## hxpA (Hexitol phosphatase A) in Escherichia coli [P77625]

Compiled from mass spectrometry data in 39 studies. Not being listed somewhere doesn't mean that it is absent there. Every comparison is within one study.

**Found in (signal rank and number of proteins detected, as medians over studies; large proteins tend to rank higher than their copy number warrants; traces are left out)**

cultured cells (Escherichia coli with Piromyces finnis) — rank 530 of 1600 (1 study)
cultured cells — rank 940 of 2000 (35 studies, middle half 760 to 1100)
cultured cells (Escherichia coli with Escherichia virus T7) — rank 1200 of 2700 (1 study)
biofilm — rank 1500 of 2500 (1 study)
cultured cells (Escherichia coli with Escherichia phage hildybeyeler) — rank 1600 of 2400 (1 study)

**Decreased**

Escherichia coli K-12 cells growing in LB; 90 min outgrowth vs stationary phase (0 min): 1.9-fold (n=2)